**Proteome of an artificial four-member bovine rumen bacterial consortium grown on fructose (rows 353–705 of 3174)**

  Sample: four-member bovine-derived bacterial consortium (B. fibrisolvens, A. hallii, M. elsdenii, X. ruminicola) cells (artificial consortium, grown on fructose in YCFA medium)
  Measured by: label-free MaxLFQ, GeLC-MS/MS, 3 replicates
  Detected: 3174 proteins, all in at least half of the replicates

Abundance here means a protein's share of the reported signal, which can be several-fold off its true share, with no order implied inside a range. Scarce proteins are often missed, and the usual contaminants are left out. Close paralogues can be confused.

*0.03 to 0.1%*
gene or accession	name	matched species
AVO73578.1	homocysteine S-methyltransferase	Megasphaera elsdenii
AVO73826.1	hypoxanthine phosphoribosyltransferase	Megasphaera elsdenii
AVO73842.1	electron transport complex subunit RsxC	Megasphaera elsdenii
AVO73852.1	polyamine aminopropyltransferase	Megasphaera elsdenii
AVO73854.1	universal stress protein	Megasphaera elsdenii
AVO73867.1	basic amino acid ABC transporter substrate-binding protein	Megasphaera elsdenii
AVO73943.1	pyruvate:ferredoxin (flavodoxin) oxidoreductase	Megasphaera elsdenii
AVO73959.1	shikimate kinase	Megasphaera elsdenii
AVO73961.1	chorismate synthase	Megasphaera elsdenii
AVO73965.1	3-deoxy-7-phosphoheptulonate synthase	Megasphaera elsdenii
AVO74002.1	thiazole synthase	Megasphaera elsdenii
AVO74058.1	hexokinase	Megasphaera elsdenii
AVO74069.1	pyridoxamine kinase	Megasphaera elsdenii
AVO74101.1	butyryl-CoA:acetate CoA-transferase	Megasphaera elsdenii
AVO74131.1	ferritin	Megasphaera elsdenii
AVO74160.1	hypothetical protein C6362_03970	Megasphaera elsdenii
AVO74171.1	protein jag	Megasphaera elsdenii
AVO74211.1	hydroxyacid dehydrogenase	Megasphaera elsdenii
AVO74232.1	30S ribosomal protein S6	Megasphaera elsdenii
AVO74242.1	hypothetical protein C6362_04400	Megasphaera elsdenii
AVO74290.1	hydroxylamine reductase	Megasphaera elsdenii
AVO74297.1	DUF1667 domain-containing protein	Megasphaera elsdenii
AVO74307.1	MBL fold metallo-hydrolase	Megasphaera elsdenii
AVO74377.1	diguanylate cyclase	Megasphaera elsdenii
AVO74423.1	50S ribosomal protein L4	Megasphaera elsdenii
AVO74428.1	30S ribosomal protein S3	Megasphaera elsdenii
AVO74430.1	50S ribosomal protein L29	Megasphaera elsdenii
AVO74441.1	50S ribosomal protein L15	Megasphaera elsdenii
AVO74444.1	type I methionyl aminopeptidase	Megasphaera elsdenii
AVO74450.1	DNA-directed RNA polymerase subunit alpha	Megasphaera elsdenii
AVO74451.1	50S ribosomal protein L17	Megasphaera elsdenii
AVO74484.1	orotidine-5'-phosphate decarboxylase	Megasphaera elsdenii
AVO74489.1	dihydroorotase	Megasphaera elsdenii
AVO74554.1	TolC family protein	Megasphaera elsdenii
AVO74604.1	amino acid-binding protein	Megasphaera elsdenii
AVO74625.1	30S ribosomal protein S4	Megasphaera elsdenii
AVO74664.1	pyridoxal phosphate-dependent aminotransferase	Megasphaera elsdenii
AVO74674.1	16S rRNA processing protein RimM	Megasphaera elsdenii
AVO74678.1	YebC/PmpR family DNA-binding transcriptional regulator	Megasphaera elsdenii
AVO74910.1	ribose 5-phosphate isomerase B	Megasphaera elsdenii
AVO74955.1	hypothetical protein C6362_08460	Megasphaera elsdenii
AVO74963.1	SUF system NifU family Fe-S cluster assembly protein	Megasphaera elsdenii
AVO74986.1	rRNA maturation RNase YbeY	Megasphaera elsdenii
AVO75000.1	aspartate kinase	Megasphaera elsdenii
AVO75186.1	UDP-N-acetylglucosamine 2-epimerase (non-hydrolyzing)	Megasphaera elsdenii
AVO75211.1	dTDP-4-dehydrorhamnose 3,5-epimerase	Megasphaera elsdenii
AVO75265.1	FAA hydrolase family protein	Megasphaera elsdenii
AVO75438.1	phosphoribosylglycinamide formyltransferase	Megasphaera elsdenii
AVO75441.1	5-(carboxyamino)imidazole ribonucleotide mutase	Megasphaera elsdenii
AVO75485.1	glutamine--tRNA ligase/YqeY domain fusion protein	Megasphaera elsdenii
AVO75593.1	glycerol kinase	Megasphaera elsdenii
CS3B02G186100.1		
CS4B02G054200.1.cds1		
CS5B02G162800.1		
CS7B02G197000.2		
SHH11616.1	Nucleoside-diphosphate-sugar epimerase	Butyrivibrio fibrisolvens
SHH12371.1	ABC-type glycerol-3-phosphate transport system, substrate-binding protein	Butyrivibrio fibrisolvens
SHH13721.1	CxxC motif-containing protein	Butyrivibrio fibrisolvens
SHH42211.1	phosphoserine aminotransferase apoenzyme	Butyrivibrio fibrisolvens
SHH42804.1	hypothetical protein SAMN02745229_00422	Butyrivibrio fibrisolvens
SHH47508.1	acetate kinase	Butyrivibrio fibrisolvens
SHH47805.1	threonine dehydratase	Butyrivibrio fibrisolvens
SHH55110.1	PmbA protein	Butyrivibrio fibrisolvens
SHH66505.1	Ribose 5-phosphate isomerase RpiB	Butyrivibrio fibrisolvens
SHH66770.1	multiple sugar transport system substrate-binding protein	Butyrivibrio fibrisolvens
SHH66942.1	saccharopine dehydrogenase (NAD+, L-lysine forming)	Butyrivibrio fibrisolvens
SHH70451.1	L-ribulose-5-phosphate 4-epimerase	Butyrivibrio fibrisolvens
SHH83862.1	ATPase components of ABC transporters with duplicated ATPase domains	Butyrivibrio fibrisolvens
SHH85117.1	putative aldouronate transport system substrate-binding protein	Butyrivibrio fibrisolvens
SHH85794.1	beta-glucosidase	Butyrivibrio fibrisolvens
SHH87810.1	tyrosyl-tRNA synthetase	Butyrivibrio fibrisolvens
SHH88385.1	ABC-2 type transport system ATP-binding protein	Butyrivibrio fibrisolvens
SHH89006.1	cell division inhibitor SepF	Butyrivibrio fibrisolvens
SHH89561.1	Cytidylate kinase	Butyrivibrio fibrisolvens
SHH93979.1	Protein of unknown function	Butyrivibrio fibrisolvens
SHH94308.1	RNA polymerase Rpb6	Butyrivibrio fibrisolvens
SHI03706.1	UDP-N-acetyl-D-galactosamine dehydrogenase	Butyrivibrio fibrisolvens
SHI04307.1	stage V sporulation protein G	Butyrivibrio fibrisolvens
SHI04368.1	UDP-N-acetylmuramate--alanine ligase	Butyrivibrio fibrisolvens
SHI10862.1	Inosine-uridine nucleoside N-ribohydrolase	Butyrivibrio fibrisolvens
SHI12585.1	O-acetylhomoserine (thiol)-lyase	Butyrivibrio fibrisolvens
SHI12888.1	Respiratory-chain NADH dehydrogenase, subunit	Butyrivibrio fibrisolvens
SHI15226.1	septum site-determining protein MinD	Butyrivibrio fibrisolvens
SHI17362.1	flagellin	Butyrivibrio fibrisolvens
SHI18329.1	protein of unknown function	Butyrivibrio fibrisolvens
SHI18379.1	simple sugar transport system substrate-binding protein	Butyrivibrio fibrisolvens
SHI18440.1	Enterochelin esterase	Butyrivibrio fibrisolvens
SHI18521.1	FKBP-type peptidyl-prolyl cis-trans isomerase 2	Butyrivibrio fibrisolvens
SHI18580.1	multiple sugar transport system ATP-binding protein	Butyrivibrio fibrisolvens
SHI20366.1	GDP-L-fucose synthase	Butyrivibrio fibrisolvens
SHI20392.1	dTDP-4-dehydrorhamnose reductase	Butyrivibrio fibrisolvens
SHI20474.1	rod shape-determining protein MreB	Butyrivibrio fibrisolvens
SHI20535.1	carbohydrate diacid regulator	Butyrivibrio fibrisolvens
SHI21804.1	Acetyltransferase (GNAT) family protein	Butyrivibrio fibrisolvens
SHI23123.1	EDD domain protein, DegV family	Butyrivibrio fibrisolvens
SHI24346.1	malate dehydrogenase (oxaloacetate-decarboxylating)	Butyrivibrio fibrisolvens
SHI25488.1	DNA-binding response regulator, OmpR family, contains REC and winged-helix (wHTH) domain	Butyrivibrio fibrisolvens
SHI25612.1	2-dehydro-3-deoxygluconokinase	Butyrivibrio fibrisolvens
SHI26074.1	adenosylhomocysteine nucleosidase	Butyrivibrio fibrisolvens
SHI26080.1	S-ribosylhomocysteine lyase /quorum-sensing autoinducer 2 (AI-2) synthesis protein LuxS	Butyrivibrio fibrisolvens
SHI26144.1	hypothetical protein SAMN02745229_02531	Butyrivibrio fibrisolvens
SHI26885.1	peptide chain release factor 2	Butyrivibrio fibrisolvens
SHI27194.1	large subunit ribosomal protein L13	Butyrivibrio fibrisolvens
SHI27824.1	Protein of unknown function	Butyrivibrio fibrisolvens
SHI28085.1	IMP cyclohydrolase	Butyrivibrio fibrisolvens
SHI28345.1	glucose-1-phosphate thymidylyltransferase	Butyrivibrio fibrisolvens
SHI28945.1	lysyl-tRNA synthetase, class 2	Butyrivibrio fibrisolvens
SHI29420.1	hypoxanthine phosphoribosyltransferase	Butyrivibrio fibrisolvens
SHI29492.1	raffinose/stachyose/melibiose transport system substrate-binding protein	Butyrivibrio fibrisolvens
SHI29943.1	asparaginyl-tRNA synthetase	Butyrivibrio fibrisolvens
SHI29994.1	GMP synthase (glutamine-hydrolysing)	Butyrivibrio fibrisolvens
SHI38613.1	haloacid dehalogenase-like hydrolase	Butyrivibrio fibrisolvens
SHI39594.1	pyruvate kinase	Butyrivibrio fibrisolvens
SHI40209.1	SEC-C motif-containing protein	Butyrivibrio fibrisolvens
SHI40628.1	GTP-binding protein	Butyrivibrio fibrisolvens
SHI43912.1	dihydroorotate dehydrogenase (NAD+) catalytic subunit	Butyrivibrio fibrisolvens
SHI46619.1	phosphoribosylamine--glycine ligase	Butyrivibrio fibrisolvens
SHI47148.1	putative hydrolase of the HAD superfamily	Butyrivibrio fibrisolvens
SHI49404.1	enoyl-[acyl-carrier protein] reductase II	Butyrivibrio fibrisolvens
SHI51999.1	glucokinase	Butyrivibrio fibrisolvens
SHI52269.1	peptidyl-prolyl cis-trans isomerase B (cyclophilin B)	Butyrivibrio fibrisolvens
SHI56469.1	spoIIIJ-associated protein	Butyrivibrio fibrisolvens
SHI56765.1	seryl-tRNA synthetase	Butyrivibrio fibrisolvens
SHI58573.1	4-hydroxy-3-methylbut-2-en-1-yl diphosphate synthase	Butyrivibrio fibrisolvens
SHI59001.1	translation initiation factor IF-2	Butyrivibrio fibrisolvens
SHI59465.1	Uncharacterized conserved protein YloU, alkaline shock protein (Asp23) family	Butyrivibrio fibrisolvens
SHI72592.1	thioredoxin reductase (NADPH)	Butyrivibrio fibrisolvens
SHI72801.1	aspartyl aminopeptidase	Butyrivibrio fibrisolvens
SHI77902.1	F-type H+-transporting ATPase subunit beta	Butyrivibrio fibrisolvens
SHI80164.1	ABC-2 type transport system ATP-binding protein	Butyrivibrio fibrisolvens
SHI80579.1	phosphoserine phosphatase	Butyrivibrio fibrisolvens
SHI82196.1	ribose transport system substrate-binding protein	Butyrivibrio fibrisolvens
SHI84711.1	electron transport complex protein RnfC	Butyrivibrio fibrisolvens
SHI85187.1	threonine synthase	Butyrivibrio fibrisolvens
SHI90297.1	23S rRNA (adenine2503-C2)-methyltransferase	Butyrivibrio fibrisolvens
SHI98010.1	phosphoglucosamine mutase	Butyrivibrio fibrisolvens
SHJ01426.1	polar amino acid transport system ATP-binding protein	Butyrivibrio fibrisolvens
SHJ03756.1	dTDP-4-dehydrorhamnose 3,5-epimerase	Butyrivibrio fibrisolvens
SHJ08253.1	acetyl-CoA C-acetyltransferase	Butyrivibrio fibrisolvens
WP_013063016.1	50S ribosomal protein L4	Prevotella ruminicola
WP_013063037.1	FKBP-type peptidyl-prolyl cis-trans isomerase	
WP_013063203.1	elongation factor G	
WP_013063478.1	ROK family protein	Prevotella ruminicola
WP_013063574.1	30S ribosomal protein S6	
WP_013063597.1	50S ribosomal protein L21	
WP_013063989.1	aminopeptidase	
WP_013064028.1	electron transfer flavoprotein subunit beta/FixA family protein	
WP_013064049.1	phosphoribosylaminoimidazolecarboxamide formyltransferase	
WP_013064077.1	50S ribosomal protein L10	
WP_013064196.1	ribosome recycling factor	
WP_013064295.1	STAS domain-containing protein	
WP_013064302.1	biopolymer transporter ExbD	
WP_013064397.1	IMP dehydrogenase	
WP_013064453.1	elongation factor P	
WP_013064485.1	TonB-dependent receptor	Prevotella ruminicola
WP_013064524.1	3-oxoacyl-[acyl-carrier-protein] reductase	Prevotella ruminicola
WP_013064630.1	diphosphate--fructose-6-phosphate 1-phosphotransferase	Prevotella ruminicola
WP_013064777.1	molecular chaperone DnaK	Prevotella ruminicola
WP_013064963.1	50S ribosomal protein L11	
WP_013064994.1	DNA polymerase III subunit beta	
WP_013065030.1	biopolymer transporter ExbD	
WP_013065032.1	50S ribosomal protein L14	
WP_013065068.1	RagB/SusD family nutrient uptake outer membrane protein	Prevotella ruminicola
WP_013065107.1	serine hydroxymethyltransferase	
WP_013065223.1	electron transfer flavoprotein subunit alpha/FixB family protein	Prevotella ruminicola
WP_013065376.1	alpha/beta hydrolase	
WP_013065435.1	MotA/TolQ/ExbB proton channel family protein	Prevotella ruminicola
WP_013065643.1	YebC/PmpR family DNA-binding transcriptional regulator	
WP_013065726.1	50S ribosomal protein L25/general stress protein Ctc	Prevotella ruminicola
WP_014015347.1	S-layer homology domain-containing protein	Megasphaera elsdenii
WP_014015659.1	NADH:flavin oxidoreductase	Megasphaera elsdenii
WP_014015875.1	outer membrane protein assembly factor	Megasphaera elsdenii
WP_028907129.1	2-oxoglutarate oxidoreductase	
WP_033150869.1	glutamine-hydrolyzing carbamoyl-phosphate synthase small subunit	
WP_033151233.1	ketol-acid reductoisomerase	
WP_041385963.1	DUF349 domain-containing protein	Prevotella ruminicola
WP_080517169.1	Do family serine endopeptidase	Prevotella ruminicola
WP_080517182.1	DUF3868 domain-containing protein	Prevotella ruminicola
WP_096239574.1	bifunctional 4-hydroxy-3-methylbut-2-enyl diphosphate reductase/30S ribosomal protein S1	Anaerobutyricum hallii
WP_143040130.1	beta-glucosidase	Prevotella ruminicola

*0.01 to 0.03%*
gene or accession	protein	organism
AVO73480.1	translational GTPase TypA	Megasphaera elsdenii
AVO73486.1	hypothetical protein C6362_00120	Megasphaera elsdenii
AVO73684.1	CBS domain-containing protein	Megasphaera elsdenii
AVO73769.1	hypothetical protein C6362_01725	Megasphaera elsdenii
AVO73835.1	Lrp/AsnC family transcriptional regulator	Megasphaera elsdenii
AVO73840.1	RnfABCDGE type electron transport complex subunit G	Megasphaera elsdenii
AVO73865.1	basic amino acid ABC transporter substrate-binding protein	Megasphaera elsdenii
AVO73933.1	cupin domain-containing protein	Megasphaera elsdenii
AVO73949.1	ribose-phosphate pyrophosphokinase	Megasphaera elsdenii
AVO73962.1	3-phosphoshikimate 1-carboxyvinyltransferase	Megasphaera elsdenii
AVO74088.1	4-hydroxybutyrate CoA-transferase	Megasphaera elsdenii
AVO74187.1	pantoate--beta-alanine ligase	Megasphaera elsdenii
AVO74230.1	xanthine phosphoribosyltransferase	Megasphaera elsdenii
AVO74416.1	30S ribosomal protein S7	Megasphaera elsdenii
AVO74422.1	50S ribosomal protein L3	Megasphaera elsdenii
AVO74427.1	50S ribosomal protein L22	Megasphaera elsdenii
AVO74433.1	50S ribosomal protein L24	Megasphaera elsdenii
AVO74437.1	50S ribosomal protein L6	Megasphaera elsdenii
AVO74516.1	PTS sugar transporter subunit IIA	Megasphaera elsdenii
AVO74522.1	Rrf2 family transcriptional regulator	Megasphaera elsdenii
AVO74564.1	toxic anion resistance protein	Megasphaera elsdenii
AVO74573.1	recombinase RecA	Megasphaera elsdenii
AVO74580.1	(d)CMP kinase	Megasphaera elsdenii
AVO74620.1	pyruvate:ferredoxin (flavodoxin) oxidoreductase	Megasphaera elsdenii
AVO74638.1	transcription antitermination factor NusB	Megasphaera elsdenii
AVO74755.1	hypothetical protein C6362_07345	Megasphaera elsdenii
AVO74768.1	DNA-binding response regulator	Megasphaera elsdenii
AVO74787.1	UDP-N-acetylmuramoyl-L-alanine--D-glutamate ligase	Megasphaera elsdenii
AVO74806.1	ATP-dependent Clp endopeptidase, proteolytic subunit ClpP	Megasphaera elsdenii
AVO74816.1	DUF1292 domain-containing protein	Megasphaera elsdenii
AVO74874.1	diaminopimelate decarboxylase	Megasphaera elsdenii
AVO74911.1	uracil phosphoribosyltransferase	Megasphaera elsdenii
AVO74916.1	50S ribosomal protein L13	Megasphaera elsdenii
AVO74976.1	signal recognition particle-docking protein FtsY	Megasphaera elsdenii
AVO75010.1	protein tyrosine phosphatase	Megasphaera elsdenii
AVO75053.1	MBL fold metallo-hydrolase	Megasphaera elsdenii
AVO75100.1	PhzF family phenazine biosynthesis protein	Megasphaera elsdenii
AVO75178.1	GatB/YqeY domain-containing protein	Megasphaera elsdenii
AVO75183.1	ACT domain-containing protein	Megasphaera elsdenii
AVO75284.1	UMP kinase	Megasphaera elsdenii
AVO75299.1	hypothetical protein C6362_10285	Megasphaera elsdenii
AVO75322.1	methionine adenosyltransferase	Megasphaera elsdenii
AVO75331.1	ribulose-phosphate 3-epimerase	Megasphaera elsdenii
AVO75348.1	adenosylhomocysteinase	Megasphaera elsdenii
AVO75387.1	cyclase family protein	Megasphaera elsdenii
AVO75436.1	phosphoribosylamine--glycine ligase	Megasphaera elsdenii
AVO75479.1	threonine synthase	Megasphaera elsdenii
AVO75615.1	UDP-N-acetylmuramoyl-L-alanyl-D-glutamate--2,6-diaminopimelate ligase	Megasphaera elsdenii
CCC72305.1	ostA-like protein	Megasphaera elsdenii
CS5D02G425100.1.cds1		
SHH02117.1	hypothetical protein SAMN02745229_00015	Butyrivibrio fibrisolvens
SHH03747.1	Formate-tetrahydrofolate ligase	Butyrivibrio fibrisolvens
SHH03942.1	glucose-1-phosphate adenylyltransferase	Butyrivibrio fibrisolvens
SHH13764.1	Thioredoxin reductase	Butyrivibrio fibrisolvens
SHH13802.1	glycerol-3-phosphate dehydrogenase	Butyrivibrio fibrisolvens
SHH42085.1	zinc-ribbon domain-containing protein	Butyrivibrio fibrisolvens
SHH46662.1	methylglyoxal synthase	Butyrivibrio fibrisolvens
SHH46703.1	Flavorubredoxin	Butyrivibrio fibrisolvens
SHH47309.1	spermidine/putrescine transport system ATP-binding protein	Butyrivibrio fibrisolvens
SHH48055.1	small subunit ribosomal protein S16	Butyrivibrio fibrisolvens
SHH48201.1	uridine phosphorylase	Butyrivibrio fibrisolvens
SHH48798.1	GTP-binding protein	Butyrivibrio fibrisolvens
SHH52657.1	1-phosphofructokinase	Butyrivibrio fibrisolvens
SHH54537.1	hypothetical protein SAMN02745229_00632	Butyrivibrio fibrisolvens
SHH68784.1	pantoate--beta-alanine ligase	Butyrivibrio fibrisolvens
SHH87629.1	TldD protein	Butyrivibrio fibrisolvens
SHH87683.1	Zinc dependent phospholipase C	Butyrivibrio fibrisolvens
SHH88629.1	peptidase T	Butyrivibrio fibrisolvens
SHH88914.1	methylglyoxal synthase	Butyrivibrio fibrisolvens
SHH93999.1	hypothetical protein SAMN02745229_01245	Butyrivibrio fibrisolvens
SHH94227.1	tryptophanyl-tRNA synthetase	Butyrivibrio fibrisolvens
SHI04327.1	glucose-1-phosphate adenylyltransferase	Butyrivibrio fibrisolvens
SHI04428.1	ribose-phosphate pyrophosphokinase	Butyrivibrio fibrisolvens
SHI11186.1	hypothetical protein SAMN02745229_01472	Butyrivibrio fibrisolvens
SHI12701.1	phosphoglucomutase	Butyrivibrio fibrisolvens
SHI12732.1	Cellulose biosynthesis protein BcsQ	Butyrivibrio fibrisolvens
SHI12899.1	ech hydrogenase subunit E	Butyrivibrio fibrisolvens
SHI13797.1	Methyltransferase domain-containing protein	Butyrivibrio fibrisolvens
SHI18241.1	Putative aminopeptidase FrvX	Butyrivibrio fibrisolvens
SHI18369.1	simple sugar transport system ATP-binding protein	Butyrivibrio fibrisolvens
SHI22195.1	L-ascorbate metabolism protein UlaG, beta-lactamase superfamily	Butyrivibrio fibrisolvens
SHI22842.1	3-isopropylmalate/(R)-2-methylmalate dehydratase small subunit	Butyrivibrio fibrisolvens
SHI23010.1	cell division protein ZapA	Butyrivibrio fibrisolvens
SHI23160.1	hypothetical protein SAMN02745229_02248	Butyrivibrio fibrisolvens
SHI23211.1	histidinol dehydrogenase	Butyrivibrio fibrisolvens
SHI23224.1	phosphoribosyl-ATP pyrophosphatase /phosphoribosyl-AMP cyclohydrolase	Butyrivibrio fibrisolvens
SHI24101.1	alanyl-tRNA synthetase	Butyrivibrio fibrisolvens
SHI24356.1	isocitrate dehydrogenase (NADP)	Butyrivibrio fibrisolvens
SHI24452.1	indolepyruvate ferredoxin oxidoreductase alpha subunit	Butyrivibrio fibrisolvens
SHI25265.1	uncharacterized protein, PH0010 family/AmmeMemoRadiSam system protein A/AmmeMemoRadiSam system protein B	Butyrivibrio fibrisolvens
SHI25345.1	cysteinyl-tRNA synthetase	Butyrivibrio fibrisolvens
SHI25521.1	Protein of unknown function	Butyrivibrio fibrisolvens
SHI25997.1	Uncharacterized protein family (UPF0051)	Butyrivibrio fibrisolvens
SHI26006.1	Fe-S cluster assembly ATP-binding protein	Butyrivibrio fibrisolvens
SHI26994.1	SSU ribosomal protein S10P	Butyrivibrio fibrisolvens
SHI27037.1	large subunit ribosomal protein L16	Butyrivibrio fibrisolvens
SHI27100.1	large subunit ribosomal protein L30	Butyrivibrio fibrisolvens
SHI27138.1	small subunit ribosomal protein S13	Butyrivibrio fibrisolvens
SHI27793.1	aspartate-ammonia ligase	Butyrivibrio fibrisolvens
SHI28078.1	phosphoribosylaminoimidazolecarboxamide formyltransferase / IMP cyclohydrolase	Butyrivibrio fibrisolvens
SHI28465.1	UDP-galactopyranose mutase	Butyrivibrio fibrisolvens
SHI29284.1	prolyl-tRNA synthetase	Butyrivibrio fibrisolvens
SHI29587.1	5'-nucleotidase /3'-nucleotidase /exopolyphosphatase	Butyrivibrio fibrisolvens
SHI38194.1	beta-1,4-mannooligosaccharide/beta-1,4-mannosyl-N-acetylglucosamine phosphorylase	Butyrivibrio fibrisolvens
SHI39295.1	methionyl-tRNA synthetase	Butyrivibrio fibrisolvens
SHI40302.1	protein CcmA, bactofilin family	Butyrivibrio fibrisolvens
SHI40534.1	4-hydroxy-tetrahydrodipicolinate synthase	Butyrivibrio fibrisolvens
SHI43309.1	zinc-ribbon domain-containing protein	Butyrivibrio fibrisolvens
SHI43864.1	dihydroorotate dehydrogenase electron transfer subunit	Butyrivibrio fibrisolvens
SHI45374.1	hypothetical protein SAMN02745229_03103	Butyrivibrio fibrisolvens
SHI46371.1	orotate phosphoribosyltransferase	Butyrivibrio fibrisolvens
SHI46784.1	hypothetical protein SAMN02745229_03136	Butyrivibrio fibrisolvens
SHI47034.1	arabinogalactan oligomer / maltooligosaccharide transport system permease protein	Butyrivibrio fibrisolvens
SHI49446.1	3-oxoacyl-[acyl-carrier-protein] synthase-3	Butyrivibrio fibrisolvens
SHI49591.1	acyl carrier protein	Butyrivibrio fibrisolvens
SHI50009.1	glutathione peroxidase	Butyrivibrio fibrisolvens
SHI51948.1	Hpr(Ser) kinase/phosphatase	Butyrivibrio fibrisolvens
SHI53182.1	aspartyl-tRNA synthetase	Butyrivibrio fibrisolvens
SHI53666.1	F-type H+-transporting ATPase subunit epsilon	Butyrivibrio fibrisolvens
SHI58472.1	1-deoxy-D-xylulose 5-phosphate reductoisomerase	Butyrivibrio fibrisolvens
SHI62467.1	transcriptional regulator, HxlR family	Butyrivibrio fibrisolvens
SHI72678.1	two-component system, chemotaxis family, response regulator CheY	Butyrivibrio fibrisolvens
SHI84443.1	cytidylate kinase	Butyrivibrio fibrisolvens
SHI85344.1	Xaa-Pro aminopeptidase	Butyrivibrio fibrisolvens
SHI88704.1	UDP-glucose 4-epimerase	Butyrivibrio fibrisolvens
SHI92308.1	homoserine dehydrogenase	Butyrivibrio fibrisolvens
SHI92359.1	aspartate kinase	Butyrivibrio fibrisolvens
SHI92596.1	hypothetical protein SAMN02745229_03850	Butyrivibrio fibrisolvens
SHI93370.1	alpha-N-arabinofuranosidase	Butyrivibrio fibrisolvens
SHI94966.1	hypothetical protein SAMN02745229_03882	Butyrivibrio fibrisolvens
SHI99591.1	5'-nucleotidase	Butyrivibrio fibrisolvens
SHJ00265.1	hypothetical protein SAMN02745229_03958	Butyrivibrio fibrisolvens
SHJ04042.1	Right handed beta helix region	Butyrivibrio fibrisolvens
WP_013063246.1	VWA domain-containing protein	Prevotella ruminicola
WP_013063529.1	DUF1015 domain-containing protein	Prevotella ruminicola
WP_013063890.1	adenylate kinase	
WP_013064140.1	ACP S-malonyltransferase	
WP_013064141.1	30S ribosomal protein S8	
WP_013064235.1	orotate phosphoribosyltransferase	
WP_013064312.1	3-methyl-2-oxobutanoate dehydrogenase subunit VorB	Prevotella ruminicola
WP_013064365.1	DNA-directed RNA polymerase subunit alpha	
WP_013064445.1	hypothetical protein	Prevotella ruminicola
WP_013064532.1	ATP-binding protein	
WP_013064534.1	glucose-6-phosphate isomerase	Prevotella ruminicola
WP_013064788.1	phosphoribosylaminoimidazolesuccinocarboxamide synthase	
WP_013064805.1	transcription termination/antitermination factor NusG	
WP_013064916.1	ATP-binding cassette domain-containing protein	
WP_013065115.1	glucose-1-phosphate thymidylyltransferase RfbA	Prevotella ruminicola
WP_013065117.1	GLPGLI family protein	Prevotella ruminicola
WP_013065241.1	tetratricopeptide repeat protein	
WP_013065271.1	nucleotide exchange factor GrpE	Prevotella ruminicola
WP_013065316.1	LPS export ABC transporter ATP-binding protein	
WP_013065412.1	aminotransferase class I/II-fold pyridoxal phosphate-dependent enzyme	Prevotella ruminicola
WP_013065523.1	30S ribosomal protein S2	
WP_013065631.1	tellurium resistance protein	Prevotella ruminicola
WP_013065667.1	50S ribosomal protein L5	
WP_013065701.1	DUF4468 domain-containing protein	Prevotella ruminicola
WP_014016113.1	HAD family hydrolase	Megasphaera elsdenii
WP_014016681.1	amidohydrolase	Megasphaera elsdenii
WP_014017159.1	aminotransferase class I/II-fold pyridoxal phosphate-dependent enzyme	Megasphaera elsdenii
WP_028907714.1	PIN domain-containing protein	Prevotella ruminicola
WP_028908504.1	biotin/lipoyl-binding protein	
WP_033149620.1	hypothetical protein	Prevotella ruminicola
WP_033150082.1	DUF4301 family protein	
WP_033150612.1	deoxyribose-phosphate aldolase	
WP_041385484.1	insulinase family protein	Prevotella ruminicola
WP_041385547.1	transketolase	Prevotella ruminicola
WP_041385597.1	SPOR domain-containing protein	Prevotella ruminicola
WP_041386122.1	esterase	Prevotella ruminicola
WP_049769076.1	hypothetical protein	
WP_096238950.1	acetyl-CoA C-acetyltransferase	
WP_143040098.1	mannose-6-phosphate isomerase	Prevotella ruminicola
WP_148214881.1	family 78 glycoside hydrolase catalytic domain	Prevotella ruminicola